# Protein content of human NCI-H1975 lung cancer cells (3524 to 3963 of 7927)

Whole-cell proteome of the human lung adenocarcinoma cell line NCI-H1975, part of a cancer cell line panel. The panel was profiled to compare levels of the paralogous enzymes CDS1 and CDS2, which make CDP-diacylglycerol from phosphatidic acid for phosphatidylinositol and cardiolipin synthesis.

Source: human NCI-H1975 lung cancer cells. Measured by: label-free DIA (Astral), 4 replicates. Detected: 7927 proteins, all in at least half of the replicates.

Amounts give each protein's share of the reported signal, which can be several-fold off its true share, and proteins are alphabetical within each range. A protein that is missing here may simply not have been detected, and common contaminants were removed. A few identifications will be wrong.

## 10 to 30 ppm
- AAGAB
- ABCB10
- ABCG2
- ABHD12
- ABHD16A
- ABT1
- ACAP2
- ACBD5
- ACOT8
- ACP2
- ACSF3
- AGGF1
- AK3
- AKAP1
- AKAP13
- AKAP9
- AKR1C3
- ALAD
- ALDH16A1
- ALG9
- ALKBH7
- ALPP/ALPI/ALPG
- AMFR
- ANAPC1
- ANAPC7
- ANKHD1
- ANKRD50
- ANO6
- APC
- APLP2
- APOBEC3B/APOBEC3A
- ARHGAP29
- ARHGAP35
- ARHGEF17
- ARMC1
- ARPP19
- ASAH1
- ASCC2
- ASF1B
- ATF6
- ATG12
- ATG16L1
- ATG4B
- ATM
- ATP2B2
- ATP6AP2
- ATP6V1F
- ATPAF2
- ATRN
- B3GAT3
- BAZ2A
- BCKDK
- BID
- BNIP1
- BNIP3L
- BOD1L1
- BOLA1
- BRAT1
- BRD2
- C18orf32
- C1D
- CARMIL1
- CASP2
- CASP4
- CC2D1B
- CCDC134
- CCDC88A
- CCDC93
- CCDC9B
- CCNA2
- CCNH
- CDAN1
- CDC27
- CDC40
- CDC42BPB
- CDC42EP1
- CDCA8
- CDH3
- CDK11B
- CDK9
- CENPF
- CERT1
- CHD1
- CHD8
- CIAO2A
- CIAO2B
- CLASP1
- CLCN7
- CNOT2
- CNOT9
- COG4
- COIL
- COL1A2
- COMMD2
- COQ6
- COQ9
- CREB1
- CRIPT
- CRYZL1
- CST3
- CT45A8/CT45A9/CT45A2
- CT83
- CTCF
- CTPS2
- CUL4A
- CUTA
- CYBC1
- DCAF7
- DDA1
- DDI2
- DDX49
- DEGS1
- DENND10/DENND10P1
- DHODH
- DHX33
- DIDO1
- DNTTIP1
- DOCK6
- DOCK7
- DPF2
- DPM3
- DST
- DVL2
- EIF1AD
- EIF4ENIF1
- EIF4G3
- EIPR1
- ENDOD1
- ENY2
- ERC1
- EXOC7
- EXOSC5
- FAHD2A/FAHD2B
- FAM111A
- FAM111B
- FANCD2
- FAR1
- FDFT1
- FDX2
- FERMT1
- FHL3
- FLAD1
- FLVCR1
- FNTA
- FOSL1
- FRYL
- FSTL1
- FTSJ1
- FYTTD1
- GALM
- GATB
- GEMIN6
- GGA1
- GGCX
- GINS1
- GINS2
- GK/GK3
- GLA
- GLB1
- GLMN
- GLT8D1
- GLUL
- GNA14
- GNB1L
- GNE
- GNPAT
- GOLGA7
- GOLT1B
- GOPC
- GPATCH8
- GPR107
- GRIPAP1
- GSDMD
- GSK3A
- GTF2B
- GTF2H2/GTF2H2C
- GUF1
- HARS2
- HEXA
- HGH1
- HINT2
- HIRIP3
- HLCS
- HMG20A
- HS1BP3
- HSP90AA4P
- HTT
- IDI1
- IFRD2
- INCENP
- INPPL1
- IPO8
- IRAK1
- ISCU
- JUNB
- KCTD9
- KIAA1671
- KIAA2013
- KIF15
- KTI12
- LAMC1
- LEMD3
- LEO1
- LGMN
- LIPA
- LNPK
- LRRC8E
- LRWD1
- LSR
- LSS
- LTV1
- LUC7L
- LYRM4
- MAP3K2
- MAP3K7
- MCM3AP
- MCOLN3
- MED1
- MED15
- MEN1
- METTL13
- MFN1
- MGAT2
- MLF2
- MPHOSPH6
- MRGBP
- MRPS12
- MRPS15
- MRPS21
- MRPS5
- MT-ATP8
- MT-ND4
- MT-ND5
- MTCL2
- MTMR12
- MUC1
- MXRA7
- MYL6B
- MZT2B/MZT2A
- NAPG
- NARS2
- NAV1
- NCBP3
- NDUFAF1
- NDUFB9
- NEDD4
- NELFE
- NF1
- NFYB
- NIPSNAP3A
- NIT1
- NME3
- NOP9
- NPEPL1
- NR2F2/NR2F1
- NSUN4
- NUCB1
- NUDT4/NUDT4B
- NUDT8
- NUSAP1
- OAS3
- OBSL1
- OCRL
- OPTN
- ORC2
- ORC5
- OSBPL8
- OSBPL9
- PARP14
- PAXBP1
- PBXIP1
- PCCA
- PCM1
- PCYT2
- PDCD2L
- PDK3
- PHF14
- PHF8
- PIH1D1
- PKLR
- PLXNB2
- PNKD
- POGLUT2
- POGZ
- POLA1
- POLR1B
- POLR1D
- PPFIBP1
- PPP1R9B
- PPP2R5C
- PPT1
- PQBP1
- PRC1
- PRELID1
- PREPL
- PRORP
- PRPSAP1
- PTCD1
- PTPN2
- RAB11FIP5
- RAB27B
- RAB31
- RAB43
- RAB4A
- RABAC1
- RABEP2
- RABGAP1
- RABGEF1
- RANBP9
- RB1CC1
- RBKS
- RBM42
- REEP3
- RETREG3
- RHOT2
- RIPOR1
- RMC1
- RMND5A
- RNASEH2A
- RNF2
- RNF213
- RPF1
- RPRD2
- RPS19BP1
- RPS6KA4
- RRAS
- RSL24D1
- SAP30BP
- SARS2
- SCFD2
- SCPEP1
- SEC61G
- SELENBP1
- SELENOT
- SETD7
- SGPP1
- SH2D4A
- SH3BP5L
- SHCBP1
- SIL1
- SLC12A2
- SLC27A4
- SLC2A14/SLC2A3
- SLC31A1
- SLC35B2
- SLC35F2
- SLFN5
- SMAP1
- SMARCA1
- SMPD4
- SNX8
- SPAG7
- SPART
- SPIN1
- SRBD1
- SRC
- SREK1
- SRGAP2
- SRPK2
- SSU72
- STAM2
- STBD1
- STEEP1
- STK32C
- STK4
- STRN
- STRN4
- STX16
- STX18
- STXBP1
- SUGP1
- SUZ12
- SYNGR2
- SYNM
- TAB1
- TACC3
- TAF6L
- TANC1
- TASOR
- TBC1D10B
- TBC1D25
- TBC1D4
- TBC1D9B
- TBK1
- TCEAL1
- TCF25
- TCF3
- TDRKH
- TENT4B
- TERF2
- TEX264
- TFIP11
- TGFBI
- THBS1
- TIMM17A
- TJAP1
- TMEM11
- TMEM161A
- TMEM38B
- TMEM41A
- TMTC3
- TNIK
- TOP3A
- TRAPPC1
- TRAPPC8
- TRIM33
- TRIM47
- TRIM56
- TRIQK
- TRMT2A
- TSC22D1
- TTC9C
- TTK
- TUBGCP4
- TUFT1
- TXNIP
- TXNL4A
- UBE4B
- UBQLN4
- URB1
- USP16
- USP25
- VPS11
- VPS33A
- VPS50
- WASH4P/WASHC1/WASH6P/…
- WDR33
- WDR45B
- WTAP
- XIAP
- XPNPEP3
- XPO4
- XRCC1
- XRN1
- ZC3H4
- ZC3HC1
- ZMYM3
- ZMYND8
- ZNF185
- ZNHIT2